GNG2, Guanine nucleotide-binding protein subunit gamma in Sus scrofa [A0A4X1WDD8]

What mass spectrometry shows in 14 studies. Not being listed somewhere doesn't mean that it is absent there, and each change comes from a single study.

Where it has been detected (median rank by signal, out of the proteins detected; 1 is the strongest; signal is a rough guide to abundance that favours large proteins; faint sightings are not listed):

  caudate nucleus [rank 470 of 5100 (1 study)]
  pituitary gland [rank 650 of 6400 (1 study)]
  cerebral cortex [rank 560 of 4600 (1 study)]
  glomerulus [rank 400 of 1400 (1 study)]
  breast [rank 660 of 2200 (1 study)]
  peripheral blood mononuclear cells [rank 950 of 2800 (1 study)]
  lung [rank 2100 of 4600 (1 study)]
  liver [rank 2500 of 5600 (1 study)]
  right atrium [rank 2500 of 5200 (1 study)]
  anterior pituitary cells [rank 3000 of 6400 (1 study)]
  endometrium [rank 2800 of 5100 (1 study)]
  right ventricle [rank 3000 of 5000 (1 study)]
  left ventricle [rank 3000 of 5000 (1 study)]
  left atrium [rank 3100 of 5200 (1 study)]
  pancreas [rank 3900 of 6900 (1 study)]
  pancreatic ductal organoids [rank 5200 of 8300 (1 study)]

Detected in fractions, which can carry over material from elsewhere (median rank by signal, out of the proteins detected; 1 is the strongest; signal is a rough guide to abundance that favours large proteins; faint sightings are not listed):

  gastric parietal cells, tubulovesicles [rank 710 of 2400 (1 study)]

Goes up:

  240 days vs 60 days of age, in backfat of Ningxiang barrow pigs: 1.5× (n=3)